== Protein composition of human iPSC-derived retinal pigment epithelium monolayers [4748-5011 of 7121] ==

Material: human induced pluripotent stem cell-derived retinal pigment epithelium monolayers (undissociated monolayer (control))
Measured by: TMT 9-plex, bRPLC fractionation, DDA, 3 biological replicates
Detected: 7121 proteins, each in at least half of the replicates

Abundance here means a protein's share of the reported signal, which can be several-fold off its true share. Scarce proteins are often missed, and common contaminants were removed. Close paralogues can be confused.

RSBN1L (Lysine-specific demethylase RSBN1L): 23 ppm
FBLIM1 (Filamin-binding LIM protein 1): 23 ppm
KAT8 (Histone acetyltransferase KAT8): 23 ppm
IFT70A/IFT70B (Intraflagellar transport protein 70A): 23 ppm
SLC25A35 (Solute carrier family 25 member 35): 23 ppm
INTS7 (Integrator complex subunit 7): 23 ppm
FILIP1L (Filamin A-interacting protein 1-like): 23 ppm
UNC119B (Protein unc-119 homolog B): 23 ppm
GNL3L (Guanine nucleotide-binding protein-like 3-like protein): 23 ppm
MEST (Mesoderm-specific transcript homolog protein): 22 ppm
ZC3HAV1L (Zinc finger CCCH-type antiviral protein 1-like): 22 ppm
DOCK6 (Dedicator of cytokinesis protein 6): 22 ppm
LRWD1 (Leucine-rich repeat and WD repeat-containing protein 1): 22 ppm
NUB1 (NEDD8 ultimate buster 1): 22 ppm
FABP4 (Fatty acid-binding protein, adipocyte): 22 ppm
SELENOS (Selenoprotein S): 22 ppm
TTC27 (Tetratricopeptide repeat protein 27): 22 ppm
KSR1 (Kinase suppressor of Ras 1): 22 ppm
POLR3B (DNA-directed RNA polymerase III subunit RPC2): 22 ppm
C1GALT1 (Glycoprotein-N-acetylgalactosamine 3-beta-galactosyltransferase 1): 22 ppm
PLSCR1 (Phospholipid scramblase 1): 22 ppm
DOCK9 (Dedicator of cytokinesis protein 9): 22 ppm
SERPINB8 (Serpin B8): 22 ppm
TSPYL1 (Testis-specific Y-encoded-like protein 1): 22 ppm
CASC3 (Protein CASC3): 22 ppm
PPIP5K2 (Inositol hexakisphosphate and diphosphoinositol-pentakisphosphate kinase 2): 22 ppm
AAAS (Aladin): 22 ppm
SMC5 (Structural maintenance of chromosomes protein 5): 22 ppm
RBFOX2/RBFOX1 (RNA binding protein fox-1 homolog 2): 22 ppm
NFX1 (Transcriptional repressor NF-X1): 22 ppm
FAM83H (Protein FAM83H): 22 ppm
BSDC1 (BSD domain-containing protein 1): 22 ppm
B3GALT6 (Beta-1,3-galactosyltransferase 6): 22 ppm
LSM8 (U6 snRNA-associated Sm-like protein LSm8): 22 ppm
ARID2 (AT-rich interactive domain-containing protein 2): 22 ppm
SLC39A6 (Zinc transporter ZIP6): 22 ppm
SPIN1 (Spindlin-1): 22 ppm
LRP8 (Low-density lipoprotein receptor-related protein 8): 22 ppm
NSMCE1 (Non-structural maintenance of chromosomes element 1 homolog): 22 ppm
IRF2BP1 (Interferon regulatory factor 2-binding protein 1): 22 ppm
SUMO1 (Small ubiquitin-related modifier 1): 22 ppm
ATL1 (Atlastin-1): 22 ppm
HMG20A (High mobility group protein 20A): 22 ppm
MRPL52 (Large ribosomal subunit protein mL52): 22 ppm
CSNK1G2 (Casein kinase I isoform gamma-2): 22 ppm
EP400 (E1A-binding protein p400): 22 ppm
MYH1 (Myosin-1): 22 ppm
TAB1 (TGF-beta-activated kinase 1 and MAP3K7-binding protein 1): 22 ppm
WDR4 (tRNA (guanine-N(7)-)-methyltransferase non-catalytic subunit WDR4): 22 ppm
ECSIT (Evolutionarily conserved signaling intermediate in Toll pathway, mitochondrial): 22 ppm
DCUN1D1 (DCN1-like protein 1): 22 ppm
FAM13A (Protein FAM13A): 22 ppm
DYNC1I1 (Cytoplasmic dynein 1 intermediate chain 1): 22 ppm
SEC11C (Signal peptidase complex catalytic subunit SEC11C): 22 ppm
SGTB (Small glutamine-rich tetratricopeptide repeat-containing protein beta): 22 ppm
PHC2 (Polyhomeotic-like protein 2): 22 ppm
IMP4 (U3 small nucleolar ribonucleoprotein protein IMP4): 22 ppm
LCLAT1 (Lysocardiolipin acyltransferase 1): 22 ppm
NDUFC1 (NADH dehydrogenase [ubiquinone] 1 subunit C1, mitochondrial): 22 ppm
RTN1 (Reticulon-1): 22 ppm
SIN3B (Paired amphipathic helix protein Sin3b): 22 ppm
CLCN5 (H(+)/Cl(-) exchange transporter 5): 22 ppm
PHYKPL (5-phosphohydroxy-L-lysine phospho-lyase): 22 ppm
CDK5RAP2 (CDK5 regulatory subunit-associated protein 2): 22 ppm
TBC1D17 (TBC1 domain family member 17): 22 ppm
CYLD (Ubiquitin carboxyl-terminal hydrolase CYLD): 22 ppm
TJP3 (Tight junction protein ZO-3): 22 ppm
PRKRIP1 (PRKR-interacting protein 1): 22 ppm
ZFX/ZFY (Zinc finger X-chromosomal protein): 22 ppm
NRDE2 (Nuclear exosome regulator NRDE2): 22 ppm
USP30 (Ubiquitin carboxyl-terminal hydrolase 30): 22 ppm
SRCAP (Helicase SRCAP): 22 ppm
SNRNP27 (U4/U6.U5 small nuclear ribonucleoprotein 27 kDa protein): 22 ppm
MTIF3 (Translation initiation factor IF-3, mitochondrial): 22 ppm
PTPRZ1 (Receptor-type tyrosine-protein phosphatase zeta): 22 ppm
TOMM22 (Mitochondrial import receptor subunit TOM22 homolog): 22 ppm
NNMT (Nicotinamide N-methyltransferase): 22 ppm
DDX56 (Probable ATP-dependent RNA helicase DDX56): 22 ppm
RYR3 (Ryanodine receptor 3): 22 ppm
JUN (Transcription factor Jun): 22 ppm
MPG (DNA-3-methyladenine glycosylase): 22 ppm
MCC (Colorectal mutant cancer protein): 22 ppm
SHFL (Shiftless antiviral inhibitor of ribosomal frameshifting protein): 22 ppm
CREG1 (Protein CREG1): 22 ppm
NME7 (Nucleoside diphosphate kinase homolog 7): 22 ppm
BGN (Biglycan): 22 ppm
GPATCH8 (G patch domain-containing protein 8): 22 ppm
LPL (Lipoprotein lipase): 22 ppm
NHEJ1 (Non-homologous end-joining factor 1): 22 ppm
LRRC4B/LRRC4C (Leucine-rich repeat-containing protein 4B): 22 ppm
CLTRN (Collectrin): 22 ppm
RBSN (Rabenosyn-5): 22 ppm
TOMM5 (Mitochondrial import receptor subunit TOM5 homolog): 22 ppm
WRNIP1 (ATPase WRNIP1): 21 ppm
CLDN10 (Claudin-10): 21 ppm
LSAMP (Limbic system-associated membrane protein): 21 ppm
XIAP (E3 ubiquitin-protein ligase XIAP): 21 ppm
CD320 (CD320 antigen): 21 ppm
PLCH1 (1-phosphatidylinositol 4,5-bisphosphate phosphodiesterase eta-1): 21 ppm
TIMM29 (Mitochondrial import inner membrane translocase subunit Tim29): 21 ppm
XPC (DNA repair protein complementing XP-C cells): 21 ppm
CBL (E3 ubiquitin-protein ligase CBL): 21 ppm
TOE1 (Target of EGR1 protein 1): 21 ppm
OSBPL2 (Oxysterol-binding protein-related protein 2): 21 ppm
USP32 (Ubiquitin carboxyl-terminal hydrolase 32): 21 ppm
AJUBA (LIM domain-containing protein ajuba): 21 ppm
ARRDC1 (Arrestin domain-containing protein 1): 21 ppm
CNOT2 (CCR4-NOT transcription complex subunit 2): 21 ppm
BLOC1S2 (Biogenesis of lysosome-related organelles complex 1 subunit 2): 21 ppm
CDK9 (Cyclin-dependent kinase 9): 21 ppm
FAM177A1 (Protein FAM177A1): 21 ppm
PACSIN1 (Protein kinase C and casein kinase substrate in neurons protein 1): 21 ppm
ZNF384/ZNF362 (Zinc finger protein 384): 21 ppm
PTPN9 (Tyrosine-protein phosphatase non-receptor type 9): 21 ppm
PLXNA1 (Plexin-A1): 21 ppm
CNOT4 (CCR4-NOT transcription complex subunit 4): 21 ppm
CLCN6 (H(+)/Cl(-) exchange transporter 6): 21 ppm
EMC7 (Endoplasmic reticulum membrane protein complex subunit 7): 21 ppm
LIX1L (LIX1-like protein): 21 ppm
MOCS3 (Adenylyltransferase and sulfurtransferase MOCS3): 21 ppm
ANGPTL4 (Angiopoietin-related protein 4): 21 ppm
MTMR8 (Phosphatidylinositol-3,5-bisphosphate 3-phosphatase MTMR8): 21 ppm
ROR2 (Tyrosine-protein kinase transmembrane receptor ROR2): 21 ppm
SPEG (Striated muscle preferentially expressed protein kinase): 21 ppm
NR3C1 (Glucocorticoid receptor): 21 ppm
EPB41L4A (Band 4.1-like protein 4A): 21 ppm
CCDC97 (Coiled-coil domain-containing protein 97): 21 ppm
MAD2L1 (Mitotic spindle assembly checkpoint protein MAD2A): 21 ppm
SLC67A1 (Solute carrier family 67 member A1): 21 ppm
PTEN (Phosphatidylinositol 3,4,5-trisphosphate 3-phosphatase and dual-specificity protein phosphatase PTEN): 21 ppm
FBXO3 (F-box only protein 3): 21 ppm
UBA7 (Ubiquitin-like modifier-activating enzyme 7): 21 ppm
NKIRAS2 (NF-kappa-B inhibitor-interacting Ras-like protein 2): 21 ppm
USP40 (Ubiquitin carboxyl-terminal hydrolase 40): 21 ppm
SLC25A40 (Mitochondrial glutathione transporter SLC25A40): 21 ppm
NT5E (5'-nucleotidase): 21 ppm
MAK16 (Protein MAK16 homolog): 21 ppm
MIB1 (E3 ubiquitin-protein ligase MIB1): 21 ppm
KCTD10 (BTB/POZ domain-containing adapter for CUL3-mediated RhoA degradation protein 3): 21 ppm
DUS3L (tRNA-dihydrouridine(47) synthase [NAD(P)(+)]-like): 21 ppm
PEX6 (Peroxisomal ATPase PEX6): 21 ppm
ARL6IP6 (ADP-ribosylation factor-like protein 6-interacting protein 6): 21 ppm
KIF1B (Kinesin-like protein KIF1B): 21 ppm
NOM1 (Nucleolar MIF4G domain-containing protein 1): 21 ppm
DECR2 (Peroxisomal 2,4-dienoyl-CoA reductase [(3E)-enoyl-CoA-producing]): 21 ppm
PLPP1 (Phospholipid phosphatase 1): 21 ppm
RGPD3 (RanBP2-like and GRIP domain-containing protein 3): 21 ppm
TMEM179B (Transmembrane protein 179B): 21 ppm
CALCOCO2 (Calcium-binding and coiled-coil domain-containing protein 2): 21 ppm
SLC7A1 (High affinity cationic amino acid transporter 1): 21 ppm
AGPAT4 (1-acyl-sn-glycerol-3-phosphate acyltransferase delta): 21 ppm
ARHGEF18 (Rho guanine nucleotide exchange factor 18): 21 ppm
RAB30 (Ras-related protein Rab-30): 21 ppm
HSPA14 (Heat shock 70 kDa protein 14): 21 ppm
WDR6 (tRNA (34-2'-O)-methyltransferase regulator WDR6): 21 ppm
PAAF1 (Proteasomal ATPase-associated factor 1): 21 ppm
NCAPH (Condensin complex subunit 2): 21 ppm
SMPD1 (Sphingomyelin phosphodiesterase): 21 ppm
TCEAL5 (Transcription elongation factor A protein-like 5): 21 ppm
PCMTD2 (Protein-L-isoaspartate O-methyltransferase domain-containing protein 2): 21 ppm
ARL15 (ADP-ribosylation factor-like protein 15): 21 ppm
MAPKAPK3 (MAP kinase-activated protein kinase 3): 21 ppm
COQ6 (Ubiquinone biosynthesis monooxygenase COQ6, mitochondrial): 21 ppm
MAP2K7 (Dual specificity mitogen-activated protein kinase kinase 7): 21 ppm
GPRIN1 (G protein-regulated inducer of neurite outgrowth 1): 21 ppm
VEZF1 (Vascular endothelial zinc finger 1): 21 ppm
RNF14 (E3 ubiquitin-protein ligase RNF14): 21 ppm
ZNF318 (Zinc finger protein 318): 21 ppm
CSPG4 (Chondroitin sulfate proteoglycan 4): 21 ppm
NOL7 (U3 small nucleolar RNA-associated protein NOL7): 21 ppm
RBPJ (Recombining binding protein suppressor of hairless): 20 ppm
TGDS (dTDP-D-glucose 4,6-dehydratase): 20 ppm
TMEM260 (Protein O-mannosyl-transferase TMEM260): 20 ppm
TMCC1 (Transmembrane and coiled-coil domains protein 1): 20 ppm
SETX (Probable helicase senataxin): 20 ppm
THBS3 (Thrombospondin-3): 20 ppm
NSA2 (Ribosome biogenesis protein NSA2 homolog): 20 ppm
FAM171A2 (Protein FAM171A2): 20 ppm
PVR (Poliovirus receptor): 20 ppm
UNC119 (Protein unc-119 homolog A): 20 ppm
PLEKHB1 (Pleckstrin homology domain-containing family B member 1): 20 ppm
PHF10 (PHD finger protein 10): 20 ppm
SCARF2 (Scavenger receptor class F member 2): 20 ppm
COIL (Coilin): 20 ppm
HEG1 (Protein HEG homolog 1): 20 ppm
LYRM9 (LYR motif-containing protein 9): 20 ppm
MPHOSPH8 (M-phase phosphoprotein 8): 20 ppm
UTP11 (Probable U3 small nucleolar RNA-associated protein 11): 20 ppm
UQCC2 (Ubiquinol-cytochrome c reductase complex assembly factor 2): 20 ppm
GSPT2 (Eukaryotic peptide chain release factor GTP-binding subunit ERF3B): 20 ppm
DHFR (Dihydrofolate reductase): 20 ppm
AKT3 (RAC-gamma serine/threonine-protein kinase): 20 ppm
ARHGAP33 (Rho GTPase-activating protein 33): 20 ppm
WWOX (WW domain-containing oxidoreductase): 20 ppm
FNTB (Protein farnesyltransferase subunit beta): 20 ppm
TECPR2 (Tectonin beta-propeller repeat-containing protein 2): 20 ppm
PGPEP1 (Pyroglutamyl-peptidase 1): 20 ppm
METTL17 (Ribosome assembly protein METTL17, mitochondrial): 20 ppm
EIF4E2 (Eukaryotic translation initiation factor 4E type 2): 20 ppm
CDH3 (Cadherin-3): 20 ppm
PHKG2 (Phosphorylase b kinase gamma catalytic chain, liver/testis isoform): 20 ppm
CGGBP1 (CGG triplet repeat-binding protein 1): 20 ppm
AFF4 (AF4/FMR2 family member 4): 20 ppm
UTP25 (U3 small nucleolar RNA-associated protein 25 homolog): 20 ppm
WBP4 (WW domain-binding protein 4): 20 ppm
YTHDC1 (YTH domain-containing protein 1): 20 ppm
STC2 (Stanniocalcin-2): 20 ppm
RFC4 (Replication factor C subunit 4): 20 ppm
MAP9 (Microtubule-associated protein 9): 20 ppm
CHM (Rab proteins geranylgeranyltransferase component A 1): 20 ppm
PCSK5 (Proprotein convertase subtilisin/kexin type 5): 20 ppm
SENP3 (Sentrin-specific protease 3): 20 ppm
FAM20B (Glycosaminoglycan xylosylkinase): 20 ppm
CBS (Cystathionine beta-synthase): 20 ppm
TSPAN2 (Tetraspanin-2): 20 ppm
EFNB1 (Ephrin-B1): 20 ppm
PTPRM (Receptor-type tyrosine-protein phosphatase mu): 20 ppm
HACD2 (Very-long-chain (3R)-3-hydroxyacyl-CoA dehydratase 2): 20 ppm
SELENOT (Thioredoxin reductase-like selenoprotein T): 20 ppm
RWDD4 (RWD domain-containing protein 4): 20 ppm
URB2 (Unhealthy ribosome biogenesis protein 2 homolog): 20 ppm
VANGL1 (Vang-like protein 1): 20 ppm
MTCL2 (Microtubule cross-linking factor 2): 20 ppm
EPB41L5 (Band 4.1-like protein 5): 20 ppm
OGFOD3 (2-oxoglutarate and iron-dependent oxygenase domain-containing protein 3): 20 ppm
CCDC144A/CCDC144NL/CCDC144BP/… (Coiled-coil domain-containing protein 144A): 20 ppm
DDX31 (ATP-dependent DNA helicase DDX31): 20 ppm
BRAP (BRCA1-associated protein): 20 ppm
CCDC86 (Coiled-coil domain-containing protein 86): 20 ppm
CASTOR2 (Cytosolic arginine sensor for mTORC1 subunit 2): 20 ppm
TEFM (Transcription elongation factor, mitochondrial): 20 ppm
AKAP17A (A-kinase anchor protein 17A): 20 ppm
MRPL20 (Large ribosomal subunit protein bL20m): 20 ppm
PGAP6 (Post-GPI attachment to proteins factor 6): 20 ppm
MTHFD2 (Bifunctional methylenetetrahydrofolate dehydrogenase/cyclohydrolase, mitochondrial): 20 ppm
HVCN1 (Voltage-gated hydrogen channel 1): 20 ppm
ZSCAN18 (Zinc finger and SCAN domain-containing protein 18): 20 ppm
WASF1 (Actin-binding protein WASF1): 20 ppm
MRTFB (Myocardin-related transcription factor B): 20 ppm
CRACD (Capping protein-inhibiting regulator of actin dynamics): 20 ppm
CDK17 (Cyclin-dependent kinase 17): 20 ppm
EIF4ENIF1 (Eukaryotic translation initiation factor 4E transporter): 20 ppm
PDZD2 (PDZ domain-containing protein 2): 20 ppm
TAF9B/TAF9 (Transcription initiation factor TFIID subunit 9B): 20 ppm
MPHOSPH6 (M-phase phosphoprotein 6): 20 ppm
PIGT (GPI-anchor transamidase component PIGT): 20 ppm
MED8 (Mediator of RNA polymerase II transcription subunit 8): 20 ppm
SPINT1 (Kunitz-type protease inhibitor 1): 20 ppm
HMG20B (SWI/SNF-related matrix-associated actin-dependent regulator of chromatin subfamily E member 1-related): 20 ppm
WDR47 (WD repeat-containing protein 47): 20 ppm
ERO1B (ERO1-like protein beta): 20 ppm
THOC3 (THO complex subunit 3): 20 ppm
MEGF8 (Multiple epidermal growth factor-like domains protein 8): 20 ppm
SCO2 (Protein SCO2 homolog, mitochondrial): 20 ppm
ABCB4 (Phosphatidylcholine translocator ABCB4): 20 ppm
CA13 (Carbonic anhydrase 13): 19 ppm
USP34 (Ubiquitin carboxyl-terminal hydrolase 34): 19 ppm
PNKD (Probable thioesterase PNKD): 19 ppm
ESS2 (Splicing factor ESS-2 homolog): 19 ppm
CNOT11 (CCR4-NOT transcription complex subunit 11): 19 ppm
USP6NL (USP6 N-terminal-like protein): 19 ppm
SLC16A8 (Monocarboxylate transporter 3): 19 ppm
PODNL1 (Podocan-like protein 1): 19 ppm
MYO10 (Unconventional myosin-X): 19 ppm